Rpp40 – Ribonuclease P protein subunit p40, Rattus norvegicus

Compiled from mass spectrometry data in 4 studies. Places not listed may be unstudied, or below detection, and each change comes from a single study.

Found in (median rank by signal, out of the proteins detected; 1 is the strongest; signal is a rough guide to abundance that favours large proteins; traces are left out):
INS-1E cells  no. 3400 of 10000 (1 study)
neurointermediate lobe of pituitary  no. 3000 of 6800 (1 study)
bone marrow mesenchymal stromal cells  no. 4300 of 7300 (1 study)
cultured neuronal cells  no. 4100 of 6300 (1 study)

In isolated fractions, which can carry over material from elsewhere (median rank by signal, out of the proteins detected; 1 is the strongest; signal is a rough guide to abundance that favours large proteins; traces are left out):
INS-1E cells, nucleus  no. 1200 of 9300 (1 study)

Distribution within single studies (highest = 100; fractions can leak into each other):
fractions of INS-1E cells: nucleus 100, whole 19, membranes 13, cytoplasm 12

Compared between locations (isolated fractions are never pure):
cytoplasm vs total lysate [Rattus norvegicus INS-1E cells]: 2× lower (n=3)
membrane fraction vs total lysate [Rattus norvegicus INS-1E cells]: 1.7× lower (n=3)
nucleus vs total lysate [Rattus norvegicus INS-1E cells]: 5× higher (n=3)